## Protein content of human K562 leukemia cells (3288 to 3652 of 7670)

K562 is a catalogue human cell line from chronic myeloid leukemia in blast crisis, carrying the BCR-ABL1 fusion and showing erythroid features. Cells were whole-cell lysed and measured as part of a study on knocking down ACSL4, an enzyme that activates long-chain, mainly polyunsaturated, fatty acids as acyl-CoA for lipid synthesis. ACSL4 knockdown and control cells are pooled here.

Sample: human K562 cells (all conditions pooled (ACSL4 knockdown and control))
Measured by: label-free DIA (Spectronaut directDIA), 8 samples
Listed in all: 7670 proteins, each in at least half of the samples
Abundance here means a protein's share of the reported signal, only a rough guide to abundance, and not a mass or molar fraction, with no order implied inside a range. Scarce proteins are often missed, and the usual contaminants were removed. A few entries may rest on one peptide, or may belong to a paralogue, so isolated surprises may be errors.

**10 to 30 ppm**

| Gene | Description |
| --- | --- |
| AATF | Protein AATF |
| ABCD3 | ATP-binding cassette sub-family D member 3 |
| ABI1 | Abl interactor 1 |
| ABI2 | Abl interactor 2 |
| ACBD6 | Acyl-CoA-binding domain-containing protein 6 |
| ACP2 | Lysosomal acid phosphatase |
| ACTR10 | Actin-related protein 10 |
| ADNP | Activity-dependent neuroprotector homeobox protein |
| AIDA | Axin interactor, dorsalization-associated protein |
| AKAP1 | A-kinase anchor protein 1, mitochondrial |
| AKAP8 | A-kinase anchor protein 8 |
| AKAP8L | A-kinase anchor protein 8-like |
| AKT1 | RAC-alpha serine/threonine-protein kinase |
| ALDH16A1 | Aldehyde dehydrogenase family 16 member A1 |
| ALKBH5 | RNA demethylase ALKBH5 |
| AMDHD2 | N-acetylglucosamine-6-phosphate deacetylase |
| ANK3 | Ankyrin-3 |
| ANKFY1 | Rabankyrin-5 |
| ANKRD13A | Ankyrin repeat domain-containing protein 13A |
| APC | Adenomatous polyposis coli protein |
| APPL1 | DCC-interacting protein 13-alpha |
| ARAP1 | Arf-GAP with Rho-GAP domain, ANK repeat and PH domain-containing protein 1 |
| ARF1 | ADP-ribosylation factor 1 |
| ARFGAP1 | ADP-ribosylation factor GTPase-activating protein 1 |
| ARHGAP9 | Rho GTPase-activating protein 9 |
| ARHGEF6 | Rho guanine nucleotide exchange factor 6 |
| ARID3B | AT-rich interactive domain-containing protein 3B |
| ARL15 | ADP-ribosylation factor-like protein 15 |
| ARL6IP1 | ADP-ribosylation factor-like protein 6-interacting protein 1 |
| ARMT1 | Damage-control phosphatase ARMT1 |
| ATG101 | Autophagy-related protein 101 |
| ATL2 | Atlastin-2 |
| ATP2B1 | Plasma membrane calcium-transporting ATPase 1 |
| ATP5IF1 | ATPase inhibitor, mitochondrial |
| ATRIP | ATR-interacting protein |
| AUH | Methylglutaconyl-CoA hydratase, mitochondrial |
| AURKA | Aurora kinase A |
| BAIAP2 | BAR/IMD domain-containing adapter protein 2 |
| BCAS2 | Pre-mRNA-splicing factor SPF27 |
| BCL10 | B-cell lymphoma/leukemia 10 |
| BRD7 | Bromodomain-containing protein 7 |
| BTAF1 | TATA-binding protein-associated factor 172 |
| BUB1B | Mitotic checkpoint serine/threonine-protein kinase BUB1 beta |
| CAPN7 | Calpain-7 |
| CAPNS1 | Calpain small subunit 1 |
| CASP8 | Caspase-8 |
| CC2D1A | Coiled-coil and C2 domain-containing protein 1A |
| CCDC134 | Coiled-coil domain-containing protein 134 |
| CCDC137 | Coiled-coil domain-containing protein 137 |
| CCDC59 | Thyroid transcription factor 1-associated protein 26 |
| CCDC97 | Coiled-coil domain-containing protein 97 |
| CD63 | CD63 antigen |
| CDC40 | Pre-mRNA-processing factor 17 |
| CDK5RAP3 | CDK5 regulatory subunit-associated protein 3 |
| CENPB | Major centromere autoantigen B |
| CFDP1 | Craniofacial development protein 1 |
| CHAMP1 | Chromosome alignment-maintaining phosphoprotein 1 |
| CHCHD4 | Mitochondrial intermembrane space import and assembly protein 40 |
| CHD5 | Chromodomain-helicase-DNA-binding protein 5 |
| CHD8 | Chromodomain-helicase-DNA-binding protein 8 |
| CIP2A | Protein CIP2A |
| CIT | Citron Rho-interacting kinase |
| CIZ1 | Cip1-interacting zinc finger protein |
| CKAP2 | Cytoskeleton-associated protein 2 |
| CMC2 | COX assembly mitochondrial protein 2 homolog |
| CNOT7 | CCR4-NOT transcription complex subunit 7 |
| COG2 | Conserved oligomeric Golgi complex subunit 2 |
| COG5 | Conserved oligomeric Golgi complex subunit 5 |
| CPSF4 | Cleavage and polyadenylation specificity factor subunit 4 |
| CRIPT | Cysteine-rich PDZ-binding protein |
| CRNKL1 | Crooked neck-like protein 1 |
| CRTAP | Cartilage-associated protein |
| CSNK1D | Casein kinase I isoform delta |
| CTNND1 | Catenin delta-1 |
| CTSA | Lysosomal protective protein |
| CTSH | Pro-cathepsin H |
| CWC25 | Pre-mRNA-splicing factor CWC25 homolog |
| CYBA | Cytochrome b-245 light chain |
| DBN1 | Drebrin |
| DCAF1 | DDB1- and CUL4-associated factor 1 |
| DEF6 | Differentially expressed in FDCP 6 homolog |
| DFFA | DNA fragmentation factor subunit alpha |
| DGCR8 | Microprocessor complex subunit DGCR8 |
| DHRS11 | Dehydrogenase/reductase SDR family member 11 |
| DHRS3 | Short-chain dehydrogenase/reductase 3 |
| DIDO1 | Death-inducer obliterator 1 |
| DIP2C | Disco-interacting protein 2 homolog C |
| DLG1 | Disks large homolog 1 |
| DNAJB12 | DnaJ homolog subfamily B member 12 |
| DPYSL2 | Dihydropyrimidinase-related protein 2 |
| DR1 | Protein Dr1 |
| DUSP12 | Dual specificity protein phosphatase 12 |
| DUSP23 | Dual specificity protein phosphatase 23 |
| DYRK1A | Dual specificity tyrosine-phosphorylation-regulated kinase 1A |
| ECSIT | Evolutionarily conserved signaling intermediate in Toll pathway, mitochondrial |
| EDEM3 | ER degradation-enhancing alpha-mannosidase-like protein 3 |
| EEF2K | Eukaryotic elongation factor 2 kinase |
| EEFSEC | Selenocysteine-specific elongation factor |
| ELAVL4/ELAVL2 | ELAV-like protein 4 |
| ELMO1 | Engulfment and cell motility protein 1 |
| ELOF1 | Transcription elongation factor 1 homolog |
| ELP6 | Elongator complex protein 6 |
| EP400 | E1A-binding protein p400 |
| EPHX1 | Epoxide hydrolase 1 |
| EPN1 | Epsin-1 |
| EPS15L1 | Epidermal growth factor receptor substrate 15-like 1 |
| ERG28 | Ergosterol biosynthetic protein 28 homolog |
| ESF1 | ESF1 homolog |
| FAM83A | Protein FAM83A |
| FANCD2 | Fanconi anemia group D2 protein |
| FANCL | E3 ubiquitin-protein ligase FANCL |
| FAR1 | Fatty acyl-CoA reductase 1 |
| FASTKD3 | FAST kinase domain-containing protein 3, mitochondrial |
| FASTKD5 | FAST kinase domain-containing protein 5, mitochondrial |
| FBXL18 | F-box/LRR-repeat protein 18 |
| FBXO3 | F-box only protein 3 |
| FIGNL1 | Fidgetin-like protein 1 |
| FKBP15 | FK506-binding protein 15 |
| FMR1 | Fragile X messenger ribonucleoprotein 1 |
| FN3KRP | Ketosamine-3-kinase |
| FYB1 | FYN-binding protein 1 |
| GADD45GIP1 | Large ribosomal subunit protein mL64 |
| GAGE7/GAGE12F/GAGE12G/… | G antigen 7 |
| GAK | Cyclin-G-associated kinase |
| GAMT | Guanidinoacetate N-methyltransferase |
| GBE1 | 1,4-alpha-glucan-branching enzyme |
| GCAT | 2-amino-3-ketobutyrate coenzyme A ligase, mitochondrial |
| GHDC | GH3 domain-containing protein |
| GNA13 | Guanine nucleotide-binding protein subunit alpha-13 |
| GNPAT | Dihydroxyacetone phosphate acyltransferase |
| GSTM2 | Glutathione S-transferase Mu 2 |
| GTF2H1 | General transcription factor IIH subunit 1 |
| H3-3A | Histone H3.3 |
| H3C1 | Histone H3.1 |
| HAUS5 | HAUS augmin-like complex subunit 5 |
| HBQ1 | Hemoglobin subunit theta-1 |
| HDAC6 | Protein deacetylase HDAC6 |
| HIBADH | 3-hydroxyisobutyrate dehydrogenase, mitochondrial |
| HIKESHI | Protein Hikeshi |
| HOXB4 | Homeobox protein Hox-B4 |
| ICAM1 | Intercellular adhesion molecule 1 |
| IER3IP1 | Immediate early response 3-interacting protein 1 |
| IKBKB | Inhibitor of nuclear factor kappa-B kinase subunit beta |
| ILK | Scaffold protein ILK |
| INTS5 | Integrator complex subunit 5 |
| INTS7 | Integrator complex subunit 7 |
| INTS8 | Integrator complex subunit 8 |
| IRAK4 | Interleukin-1 receptor-associated kinase 4 |
| IRF2BP1 | Interferon regulatory factor 2-binding protein 1 |
| IRF3 | Interferon regulatory factor 3 |
| KAT7 | Histone acetyltransferase KAT7 |
| KIF23 | Kinesin-like protein KIF23 |
| KLC1 | Kinesin light chain 1 |
| KLC4 | Kinesin light chain 4 |
| KMT2D | Histone-lysine N-methyltransferase 2D |
| KRI1 | Protein KRI1 homolog |
| KYNU | Kynureninase |
| LAMA2 | Laminin subunit alpha-2 |
| LIN7C | Protein lin-7 homolog C |
| LMAN2L | VIP36-like protein |
| LRCH3 | DISP complex protein LRCH3 |
| LRIF1 | Ligand-dependent nuclear receptor-interacting factor 1 |
| LRPAP1 | Alpha-2-macroglobulin receptor-associated protein |
| MAN1A1 | Mannosyl-oligosaccharide 1,2-alpha-mannosidase IA |
| MAN2B1 | Lysosomal alpha-mannosidase |
| MAP3K20 | Mitogen-activated protein kinase kinase kinase 20 |
| MAPDA | N6-Methyl-AMP deaminase |
| MAPK3 | Mitogen-activated protein kinase 3 |
| MBLAC2 | Acyl-coenzyme A thioesterase MBLAC2 |
| MED16 | Mediator of RNA polymerase II transcription subunit 16 |
| METTL3 | N(6)-adenosine-methyltransferase catalytic subunit METTL3 |
| MEX3B | RNA-binding protein MEX3B |
| MFGE8 | Lactadherin |
| MINPP1 | Multiple inositol polyphosphate phosphatase 1 |
| MKKS | Alternative protein MKKS |
| MKLN1 | Muskelin |
| MLF2 | Myeloid leukemia factor 2 |
| MLLT1 | Protein ENL |
| MON2 | Protein MON2 homolog |
| MORC2 | ATPase MORC2 |
| MRM1 | rRNA methyltransferase 1, mitochondrial |
| MRPL3 | Large ribosomal subunit protein uL3m |
| MRPL44 | Large ribosomal subunit protein mL44 |
| MRPL47 | Large ribosomal subunit protein uL29m |
| MRPL55 | Large ribosomal subunit protein mL55 |
| MRPS18A | Large ribosomal subunit protein mL66 |
| MRPS25 | Small ribosomal subunit protein mS25 |
| MSTO1 | Protein misato homolog 1 |
| MT-ATP8 | ATP synthase F(0) complex subunit 8 |
| MT-ND1 | NADH-ubiquinone oxidoreductase chain 1 |
| MT-ND4 | NADH-ubiquinone oxidoreductase chain 4 |
| MTMR2 | Phosphatidylinositol-3,5-bisphosphate 3-phosphatase MTMR2 |
| MTR | Methionine synthase |
| MYL6B | Myosin light chain 6B |
| NAGA | Alpha-N-acetylgalactosaminidase |
| NCK2 | Cytoplasmic protein NCK2 |
| NCKIPSD | NCK-interacting protein with SH3 domain |
| NDRG3 | Protein NDRG3 |
| NDUFB7 | NADH dehydrogenase [ubiquinone] 1 beta subcomplex subunit 7 |
| NEXMIF | Neurite extension and migration factor |
| NGLY1 | Peptide-N(4)-(N-acetyl-beta-glucosaminyl)asparagine amidase |
| NMI | N-myc-interactor |
| NPC1 | NPC intracellular cholesterol transporter 1 |
| NT5DC1 | 5'-nucleotidase domain-containing protein 1 |
| NUDT2 | Bis(5'-nucleosyl)-tetraphosphatase [asymmetrical] |
| NUMB | Protein numb homolog |
| NUP62 | Nuclear pore glycoprotein p62 |
| OARD1 | ADP-ribose glycohydrolase OARD1 |
| OPLAH | 5-oxoprolinase |
| OSBPL6 | Oxysterol-binding protein-related protein 6 |
| P4HA1 | Prolyl 4-hydroxylase subunit alpha-1 |
| PARG | Poly(ADP-ribose) glycohydrolase |
| PARS2 | Probable proline--tRNA ligase, mitochondrial |
| PCBP3 | Poly(rC)-binding protein 3 |
| PDCL | Phosducin-like protein |
| PGPEP1 | Pyroglutamyl-peptidase 1 |
| PHRF1 | PHD and RING finger domain-containing protein 1 |
| PLCB3 | 1-phosphatidylinositol 4,5-bisphosphate phosphodiesterase beta-3 |
| PNISR | Arginine/serine-rich protein PNISR |
| POFUT1 | GDP-fucose protein O-fucosyltransferase 1 |
| POGLUT1 | Protein O-glucosyltransferase 1 |
| POLB | DNA polymerase beta |
| POLG2 | DNA polymerase subunit gamma-2 |
| POLR1D | DNA-directed RNA polymerases I and III subunit RPAC2 |
| POP4 | Ribonuclease P protein subunit p29 |
| PPM1A | Protein phosphatase 1A |
| PPP3CC | Serine/threonine-protein phosphatase 2B catalytic subunit gamma isoform |
| PRC1 | Protein regulator of cytokinesis 1 |
| PREPL | Prolyl endopeptidase-like |
| PRMT7 | Protein arginine N-methyltransferase 7 |
| PRRC1 | Protein PRRC1 |
| PRTFDC1 | Phosphoribosyltransferase domain-containing protein 1 |
| PTTG1/PTTG2 | Securin |
| PUM2 | Pumilio homolog 2 |
| QPCTL | Glutaminyl-peptide cyclotransferase-like protein |
| RAB32 | Ras-related protein Rab-32 |
| RABEPK | Rab9 effector protein with kelch motifs |
| RABGGTB | Geranylgeranyl transferase type-2 subunit beta |
| RAF1 | RAF proto-oncogene serine/threonine-protein kinase |
| RASSF5 | Ras association domain-containing protein 5 |
| RBIS | Ribosomal biogenesis factor |
| RBM19 | Probable RNA-binding protein 19 |
| RBMXL1 | RNA binding motif protein, X-linked-like-1 |
| RCE1 | CAAX prenyl protease 2 |
| RETREG3 | Reticulophagy regulator 3 |
| RFT1 | Man(5)GlcNAc(2)-PP-dolichol translocation protein RFT1 |
| RIPK1 | Receptor-interacting serine/threonine-protein kinase 1 |
| RMC1 | Regulator of MON1-CCZ1 complex |
| RMI2 | RecQ-mediated genome instability protein 2 |
| RNF123 | E3 ubiquitin-protein ligase RNF123 |
| RNF25 | E3 ubiquitin-protein ligase RNF25 |
| RPP25 | Ribonuclease P protein subunit p25 |
| RPP40 | Ribonuclease P protein subunit p40 |
| RPRD2 | Regulation of nuclear pre-mRNA domain-containing protein 2 |
| RPS6KA1 | Ribosomal protein S6 kinase alpha-1 |
| RRP36 | Ribosomal RNA processing protein 36 homolog |
| RRP7A | Ribosomal RNA-processing protein 7 homolog A |
| RTF2 | Replication termination factor 2 |
| RUNX1 | Runt-related transcription factor 1 |
| SEL1L | Protein sel-1 homolog 1 |
| SEPTIN5 | Septin-5 |
| SETMAR | Histone-lysine N-methyltransferase SETMAR |
| SFSWAP | Splicing factor, suppressor of white-apricot homolog |
| SH3BGRL2 | SH3 domain-binding glutamic acid-rich-like protein 2 |
| SHTN1 | Shootin-1 |
| SIPA1 | Signal-induced proliferation-associated protein 1 |
| SKP2 | S-phase kinase-associated protein 2 |
| SLAIN2 | SLAIN motif-containing protein 2 |
| SLBP | Histone RNA hairpin-binding protein |
| SLC1A4 | Neutral amino acid transporter A |
| SLC25A23 | Mitochondrial adenyl nucleotide antiporter SLC25A23 |
| SLC37A4 | Glucose-6-phosphate exchanger SLC37A4 |
| SLC38A5 | Sodium-coupled neutral amino acid transporter 5 |
| SLC7A6 | Y+L amino acid transporter 2 |
| SLU7 | Pre-mRNA-splicing factor SLU7 |
| SMARCAD1 | SWI/SNF-related matrix-associated actin-dependent regulator of chromatin subfamily A containing DEAD/H box 1 |
| SMC5 | Structural maintenance of chromosomes protein 5 |
| SMG7 | Nonsense-mediated mRNA decay factor SMG7 |
| SMG8 | Nonsense-mediated mRNA decay factor SMG8 |
| SNUPN | Snurportin-1 |
| SP140L | Nuclear body protein SP140-like protein |
| SPART | Spartin |
| SPG7 | Mitochondrial inner membrane m-AAA protease component paraplegin |
| SPN | Leukosialin |
| SPTY2D1 | Protein SPT2 homolog |
| SQOR | Sulfide:quinone oxidoreductase, mitochondrial |
| SRCAP | Helicase SRCAP |
| STAM | Signal transducing adapter molecule 1 |
| STARD7 | StAR-related lipid transfer protein 7, mitochondrial |
| STAT2 | Signal transducer and activator of transcription 2 |
| STK17A | Serine/threonine-protein kinase 17A |
| STON2 | Stonin-2 |
| STX18 | Syntaxin-18 |
| STX5 | Syntaxin-5 |
| SUGP1 | SURP and G-patch domain-containing protein 1 |
| SYAP1 | Synapse-associated protein 1 |
| SZRD1 | SUZ RNA-binding domain-containing |
| TAB1 | TGF-beta-activated kinase 1 and MAP3K7-binding protein 1 |
| TACC1 | Transforming acidic coiled-coil-containing protein 1 |
| TBK1 | Serine/threonine-protein kinase TBK1 |
| TBPL1 | TATA box-binding protein-like 1 |
| TDP2 | Tyrosyl-DNA phosphodiesterase 2 |
| TGFB1 | Transforming growth factor beta-1 proprotein |
| THBS1 | Thrombospondin-1 |
| THEM4 | Acyl-coenzyme A thioesterase THEM4 |
| TLE4 | Transducin-like enhancer protein 4 |
| TMA16 | Translation machinery-associated protein 16 |
| TMBIM1 | Protein lifeguard 3 |
| TMEM126B | Complex I assembly factor TMEM126B, mitochondrial |
| TMEM209 | Transmembrane protein 209 |
| TMEM256 | Transmembrane protein 256 |
| TMOD3 | Tropomodulin-3 |
| TMUB1 | Transmembrane and ubiquitin-like domain-containing protein 1 |
| TOR1AIP2 | Torsin-1A-interacting protein 2 |
| TOX4 | TOX high mobility group box family member 4 |
| TP53BP2 | Apoptosis-stimulating of p53 protein 2 |
| TPD52L1 | Tumor protein D53 |
| TRAF6 | TNF receptor-associated factor 6 |
| TRIM24 | Transcription intermediary factor 1-alpha |
| TRIM4 | E3 ubiquitin-protein ligase TRIM4 |
| TRRAP | Transformation/transcription domain-associated protein |
| TRUB2 | Pseudouridylate synthase TRUB2, mitochondrial |
| TSEN34 | tRNA-splicing endonuclease subunit Sen34 |
| TSPO | Translocator protein |
| TSPOAP1 | Peripheral-type benzodiazepine receptor-associated protein 1 |
| TSR3 | 18S rRNA aminocarboxypropyltransferase |
| TST | Thiosulfate sulfurtransferase |
| TTC38 | Tetratricopeptide repeat protein 38 |
| TTF2 | Transcription termination factor 2 |
| TTK | Dual specificity protein kinase TTK |
| TUBGCP3 | Gamma-tubulin complex component 3 |
| TXNDC9 | Thioredoxin domain-containing protein 9 |
| TXNIP | Thioredoxin-interacting protein |
| TYK2 | Non-receptor tyrosine-protein kinase TYK2 |
| UAP1L1 | UDP-N-acetylhexosamine pyrophosphorylase-like protein 1 |
| UBAC1 | Ubiquitin-associated domain-containing protein 1 |
| UBQLN1 | Ubiquilin-1 |
| UBR2 | E3 ubiquitin-protein ligase UBR2 |
| UBR7 | Putative E3 ubiquitin-protein ligase UBR7 |
| UQCC3 | Ubiquinol-cytochrome-c reductase complex assembly factor 3 |
| UQCC5 | Ubiquinol-cytochrome c reductase complex assembly factor 5 |
| USP36 | Ubiquitin carboxyl-terminal hydrolase 36 |
| UTP15 | U3 small nucleolar RNA-associated protein 15 homolog |
| UTRN | Utrophin |
| VAPB | Vesicle-associated membrane protein-associated protein B/C |
| VMA12 | Vacuolar ATPase assembly protein VMA12 |
| VPS18 | Vacuolar protein sorting-associated protein 18 homolog |
| VPS72 | Vacuolar protein sorting-associated protein 72 homolog |
| VRK2 | Serine/threonine-protein kinase VRK2 |
| VRK3 | Serine/threonine-protein kinase VRK3 |
| VTI1B | Vesicle transport through interaction with t-SNAREs homolog 1B |
| WAS | Actin nucleation-promoting factor WAS |
| WRAP73 | WD repeat-containing protein WRAP73 |
| WRN | Bifunctional 3'-5' exonuclease/ATP-dependent helicase WRN |
| XAB2 | Pre-mRNA-splicing factor SYF1 |
| XPNPEP3 | Xaa-Pro aminopeptidase 3 |
| XPO4 | Exportin-4 |
| XPO6 | Exportin-6 |
| YDJC | Carbohydrate deacetylase |
| YJU2 | Splicing factor YJU2 |
| ZC3H8 | Zinc finger CCCH domain-containing protein 8 |
| ZC3HAV1L | Zinc finger CCCH-type antiviral protein 1-like |
| ZFC3H1 | Zinc finger C3H1 domain-containing protein |
| ZMYM3 | Zinc finger MYM-type protein 3 |
| ZNF609 | Zinc finger protein 609 |